Title: Ribonuclease H1 (RNASEH1), Homo sapiens

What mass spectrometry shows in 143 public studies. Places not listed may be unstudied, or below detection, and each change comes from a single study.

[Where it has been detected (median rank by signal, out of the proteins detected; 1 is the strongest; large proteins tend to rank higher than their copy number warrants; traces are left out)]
soleus muscle	rank 740 of 5800 (1 study)
A549 cells (Homo sapiens with Influenza A virus)	rank 2500 of 8600 (1 study)
iPSC-derived microglia	rank 1400 of 2100 (1 study)
cortical organoids	rank 2500 of 6100 (1 study)
mesenchymal stem cells	rank 2900 of 6300 (1 study)
Ramos cells	rank 3200 of 6700 (2 studies, 1900 to 4600)
neuroblastoma cells	rank 2500 of 3800 (1 study)
HL-60 cells	rank 3200 of 5900 (1 study)
HT-1080 cells	rank 2700 of 4200 (1 study)
SW480 cells	rank 4000 of 8200 (2 studies, 3500 to 4400)
1321N1 cells	rank 4700 of 11000 (1 study)
foreskin fibroblasts	rank 3900 of 7200 (1 study)
Jurkat cells	rank 4000 of 7700 (5 studies, 3600 to 5200)
SW620 cells	rank 4100 of 7900 (1 study)
iPSC-derived cardiomyocytes	rank 4400 of 8600 (2 studies, 3200 to 5500)
cancer cell lines	rank 4000 of 7300 (1 study)
SK-MEL-28 cells	rank 4900 of 11000 (1 study)
MIA PaCa-2 cells	rank 4000 of 6900 (2 studies, 3300 to 4600)
NT2-D1 cells	rank 3400 of 5000 (1 study)
trophectoderm-like cells	rank 4600 of 8600 (1 study)
SUM159PT cells	rank 4000 of 6400 (1 study)
SK-N-BE(2) cells	rank 3800 of 6000 (1 study)
HCT116 cells	rank 4600 of 8700 (5 studies, 3300 to 5600)
lymphoma cell lines	rank 4700 of 9100 (1 study)
hESC-derived organoids	rank 4200 of 7200 (1 study)
induced pluripotent stem cells	rank 4400 of 7700 (8 studies, middle half 3500 to 5000)
iPSC-derived endothelial cells	rank 4100 of 6700 (1 study)
MD55A3 cells	rank 4400 of 7700 (1 study)
MV4-11 cells	rank 4100 of 6600 (2 studies, 2300 to 6000)
NCI-H292 cells	rank 3900 of 6000 (1 study)
Huh7 cells	rank 4400 of 7500 (4 studies, 3800 to 5900)
JeKo-1 cells	rank 3900 of 5500 (1 study)
K029A cells	rank 4200 of 6600 (1 study)
LP-1 cells	rank 4700 of 8100 (1 study)
KCNR cells	rank 4900 of 8700 (1 study)
OVCAR-8 cells	rank 4100 of 6000 (1 study)
SH-SY5Y cells	rank 4800 of 8600 (8 studies, middle half 3800 to 5500)
PC-3 cells	rank 4800 of 8300 (2 studies, 3400 to 6100)
iPSC-derived dopaminergic neurons	rank 4900 of 8800 (1 study)
MAST109 cells	rank 4900 of 8700 (1 study)
cervical squamous cell carcinoma cells	rank 4200 of 6300 (1 study)
293T cells (Homo sapiens with Severe acute respiratory syndrome coronavirus 2)	rank 4600 of 7600 (1 study)
293T cells	rank 4700 of 7600 (1 study)
MDA-MB-468 cells	rank 5000 of 8800 (2 studies, 4600 to 5400)
SNU-423 cells	rank 4400 of 6600 (1 study)
A549 cells	rank 4800 of 8000 (6 studies, 3700 to 5500)
MCF7 cells	rank 4700 of 7600 (2 studies, 4500 to 5000)
HEK293 cells	rank 5200 of 9000 (5 studies, 4800 to 6300)
DLD-1 cells	rank 5300 of 9300 (2 studies, 5100 to 5400)
Huh7 cells (Homo sapiens with Severe acute respiratory syndrome coronavirus 2)	rank 4800 of 7600 (1 study)
Ishikawa cells	rank 4600 of 6800 (1 study)
embryoid bodies	rank 4700 of 7200 (1 study)
N/TERT-1 keratinocytes	rank 4700 of 6900 (1 study)
SK-MEL-147 cells	rank 5000 of 8000 (1 study)
SU.86.86 cells	rank 5100 of 7900 (1 study)
K562 cells	rank 4800 of 7000 (4 studies, 4700 to 5500)
Ewing sarcoma cells	rank 4900 of 7300 (1 study)
LPS141 cells	rank 5200 of 8200 (1 study)
Calu-3 cells	rank 5000 of 7400 (1 study)
MM.1S cells	rank 5100 of 7600 (2 studies, 4800 to 5400)
HepG2 cells	rank 5200 of 8000 (6 studies, 3100 to 5500)
RKO cells	rank 5000 of 7300 (1 study)
HAP1 cells	rank 5400 of 8300 (2 studies, 4900 to 5800)
Caco-2 cells	rank 5100 of 7400 (1 study)
HT-29 cells	rank 5200 of 7500 (1 study)
fibroblasts	rank 5200 of 7600 (1 study)
SK-MEL-2 cells	rank 5400 of 8000 (1 study)
prostate cancer cells	rank 5900 of 9600 (1 study)
cultured cancer cells	rank 5500 of 8300 (1 study)
OPM-2 cells	rank 5400 of 8100 (1 study)
NCI-H2030 cells	rank 5400 of 7900 (1 study)
PANC-1 cells	rank 5500 of 8400 (1 study)
MCF10A cells	rank 5600 of 8400 (2 studies, 5000 to 6300)
A375 cells	rank 5500 of 8000 (3 studies, 4000 to 5500)
HEK293T cells	rank 5800 of 8600 (5 studies, 4700 to 6400)
HaCaT cells	rank 5900 of 9000 (2 studies, 5500 to 6400)
SNU-C5 cells (Homo sapiens with Escherichia coli)	rank 6000 of 9100 (1 study)
LS180 cells	rank 6800 of 11000 (1 study)
Merkel cell carcinoma xenograft tumor (Homo sapiens with Mus musculus)	rank 7200 of 11000 (1 study)

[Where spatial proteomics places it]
nucleus (UniProt gives cytoplasm)	NCI-H1568 cells, NCI-H1975 cells, NCI-H2009 cells, NCI-H727 cells

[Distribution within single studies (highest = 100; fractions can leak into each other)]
SUM149PT cells 100, BT-20 cells 90, CAL-51 cells 63, HCC1143 cells 60, down to T47D cells 27
MDA-MB-468 cells 100, HCC1937 cells 74, BT-549 cells 62, SUM185PE cells 52, down to MDA-MB-453 cells 41
A3 cells 100, Jurkat cells 94, KARPAS-45 cells 74, TANOUE cells 60, down to COG-LL-355h cells 38
Jurkat cells 100, SK-N-AS cells 61, CAL-33 cells 52, HEK293T cells 40
HuH-1 cells 100, HepG2 cells 76, PLC/PRF/5 cells 68, SNU-182 cells 55, down to SNU-387 cells 1
HuH-1 cells 100, HepG2 cells 76, PLC/PRF/5 cells 67, SNU-182 cells 54, down to PH5CH-LTm cells 1
fractions of neural stem cells: nucleus 100, whole 48, cytosol 42

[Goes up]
gemcitabine (20 nM, 24 h) vs untreated, in human A375 melanoma cells: 1.5x (n=3)
NS1 G184R vs NS1 G184 virus (dsRNA-binding mutant, F103/M106 background), in human A549 cells: 1.8x (n=6)
EBV infection (2 days) vs uninfected, in primary B cells isolated from human peripheral blood and cultured: 1.4x (n=3)
STBD1 siRNA knockdown vs control siRNA, in human clear cell renal cell carcinoma (ccRCC) cell line cells: 1.5x (n=3)
invasive carcinoma vs FOXJ1-negative epithelium, in laser-microdissected epithelial cells from human fallopian tube lesions and high-grade serous carcinoma: 1.6x (n=6)
MG132 (from 2 h after infection) vs no MG132, in vaccinia virus infection at 12 h, in human HFFF-TERT fibroblasts: 1.4x (n=3)
VZV infection (22 h) vs uninfected, in human SK-N-BE2 neuroblastoma cells: 1.6x (n=4)
VZV infection (30 h) vs uninfected, in human SK-N-BE2 neuroblastoma cells: 1.6x (n=4)
TBXT-inhibiting DARPin D4 vs control DARPin E3_5, both with non-targeting sgRNA, in human UM-Chor1 chordoma cells expressing Cas9: 1.5x (n=3)

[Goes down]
6 Gy irradiation (48 h) vs untreated, in PBRM1 knockout cells, in human 1BR3-hTERT immortalized fibroblasts: 1.7x (n=2)
TGS1 knockdown vs control shRNA, in human acute myeloid leukaemia cells: 1.5x (n=3)
FBL knockdown vs scrambled control, 96 h, in cultured human cells: 1.4x (n=3)
GC7 vs untreated, in human DU145 prostate cancer cells: 2.3x (n=3)
embryoid body differentiation vs undifferentiated stem cells, in embryoid bodies differentiated from human HS980 embryonic stem cells vs human HS980 embryonic stem cells: 1.5x (n=3)
YRDC knockdown vs control knockdown, both in high threonine medium, in human GSC456 glioblastoma stem cells: 1.3x (n=4)
BI03058451 (1 µM, 24 h) vs DMSO, in human HEK293 cells: 1.5x (n=3)
cycloheximide (100 µg/ml, 24 h) vs DMSO, in human HEK293 cells: 1.5x (n=3)
CC-885 (1 µM, 24 h) vs DMSO, in human HEK293 cells: 1.4x (n=3)
serum starvation (0.01% FBS, 1 day) vs complete medium, in proliferative early-passage human IMR90 lung fibroblasts: 1.6x (n=3)
induced hepatocytes vs iPSCs, both control, in induced hepatocytes differentiated from human iPSCs in culture vs human induced pluripotent stem cells: 3.8x (n=5)
Ngn2-induced neurons (18 days) vs hiPSCs, in human hiPSC-derived Ngn2-induced neurons vs human hiPSCs: 8.5x (n=2)
day 2 vs day 0 of neuronal differentiation, in H9 human embryonic stem cells differentiating into induced neurons by NGN2 induction: 1.5x (n=2)
day 4 vs day 0 of neuronal differentiation, in H9 human embryonic stem cells differentiating into induced neurons by NGN2 induction: 1.6x (n=2)
day 6 vs day 0 of neuronal differentiation, in H9 human embryonic stem cells differentiating into induced neurons by NGN2 induction: 1.6x (n=2)
day 8 vs day 0 of neuronal differentiation, in H9 human embryonic stem cells differentiating into induced neurons by NGN2 induction: 1.5x (n=2); this study has 2 more such comparisons
day 7 of neuronal induction vs undifferentiated iPSCs, in human iPSC-derived cells carrying doxycycline-inducible NGN2, cultured feeder-free: 2x (n=3)
day 14 of neuronal induction vs undifferentiated iPSCs, in human iPSC-derived cells carrying doxycycline-inducible NGN2, cultured feeder-free: 1.8x (n=3)
day 60 vs day 5 of maturation, wild type, in human iPSC-derived cardiomyocytes: quantified only in WT day 5 (n=3)
day 17 of differentiation vs day 0, in human induced pluripotent stem cells differentiated into keratinocytes in culture: 2.3x (n=5)
day 11 of differentiation vs day 0 iPSCs, in human Ff-I01 iPSCs differentiated into hepatocyte-like cells in 2D culture: 1.6x (n=3)
day 13 of differentiation vs day 0 iPSCs, in human Ff-I01 iPSCs differentiated into hepatocyte-like cells in 2D culture: 1.8x (n=3)
day 17 of differentiation vs day 0 iPSCs, in human Ff-I01 iPSCs differentiated into hepatocyte-like cells in 2D culture: 2.7x (n=2)
day 21 of differentiation vs day 0 iPSCs, in human Ff-I01 iPSCs differentiated into hepatocyte-like cells in 2D culture: 2.7x (n=3)
MALAT1 knockdown vs negative control, in human LM3 hepatocellular carcinoma cells: quantified only in control (n=3)
long-term estrogen-deprived (LTED) cells in their own estrogen-free medium vs parental cells in normal medium, in human MCF7 breast cancer cells: 2.2x (n=3)
long-term estrogen deprivation vs parental regular medium, in human MCF7 breast cancer cells: 2.7x (n=3)
palbociclib (7 days) vs DMSO, in serum-containing medium, in human MDA-MB-231 breast cancer cells: 1.7x (n=2)
palbociclib (7 days) vs DMSO, serum-free medium for the last 24 h, in human MDA-MB-231 breast cancer cells: 1.6x (n=3)
500 nM brequinar (7 days) vs DMSO, in human PaTu-8902 pancreatic cancer cells: 1.4x (n=3)
5 uM brequinar (7 days) vs DMSO, in human PaTu-8902 pancreatic cancer cells: 1.4x (n=3)
compound T (48 h) vs DMSO, in human PC3 cells: 1.6x (n=3)
CTCF degradation by IAA (48 h) vs untreated, in human SEM B-cell acute lymphoblastic leukemia cells carrying an auxin-inducible degron on CTCF: 1.4x (n=3)
hypoxia vs normoxia, both at pH 7.4, in human SW1222 colorectal cancer cells: 2x (n=3)
SW620 vs SW480 cells, in human SW620 colorectal adenocarcinoma cells vs human SW480 colorectal adenocarcinoma cells: 1.5x (n=3)
MVA infection (12 h) vs mock-infected (12 h), in PMA-differentiated human THP-1 macrophages: 1.3x (n=2)

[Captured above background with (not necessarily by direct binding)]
IQGAP3 promoter region 1 DNA pull-down vs control pull-down, in biotinylated DNA pull-downs from nuclear extracts of human glioblastoma stem cells: quantified only in promoter region 1 (n=2)
IQGAP3 promoter region 2 DNA pull-down vs control pull-down, in biotinylated DNA pull-downs from nuclear extracts of human glioblastoma stem cells: quantified only in promoter region 2 (n=2)
organic solvent extraction followed by Ti4+-IMAC capture vs total cell lysate, in human 293T cells: quantified only in Ti4+-IMAC capture (n=3)
single-stranded DNA oligomer 033 pull-down vs beads only, in lysates of interferon-treated, differentiated HBV-replicating HepG2H1.3 cells, pulled down with streptavidin beads: quantified only in ssDNA 033 (n=4)
single-stranded DNA oligomer 034 pull-down vs beads only, in lysates of interferon-treated, differentiated HBV-replicating HepG2H1.3 cells, pulled down with streptavidin beads: quantified only in ssDNA 034 (n=4)
Flag-Tet2CD pull-down vs empty vector pull-down, in anti-FLAG pull-downs from human SW620 colon cancer cells: quantified only in SW620 Tet2CD (n=3, technical repeats)
RNA:ISD hybrid vs single-stranded ISD DNA, in nucleic acid affinity pull-downs from lysates of human THP-1 cells: 9.7x (n=3)

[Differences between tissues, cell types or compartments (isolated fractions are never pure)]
HepG2 cells vs PH5CH hepatocytes, in Homo sapiens: 3.2x higher (n=3)
nucleus vs whole cell input, in human neural stem cells: 2x higher (n=4)
nucleus vs cytosol, in human neural stem cells: 2.3x higher (n=4)

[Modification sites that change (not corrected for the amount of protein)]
S74 phosphorylation (O60930): LB-100 (4 µM, 12 h) vs untreated, in human SW-480 colorectal adenocarcinoma cells: 2.3x higher (n=4)
S76 phosphorylation (O60930): MRTX1257 (72 h) vs DMSO, in human NCI-H358 lung cancer cells: 1.4x lower (n=4)
S76 phosphorylation (O60930): monkeypox virus infection (24 h) vs mock, in human foreskin fibroblast HFF-1 cells: 3.2x lower (n=5)
S76 phosphorylation (O60930): cisplatin for 24 h vs untreated, V5-CT45 cells, in human OVCAR5 ovarian cancer cells: 3.4x higher (n=4)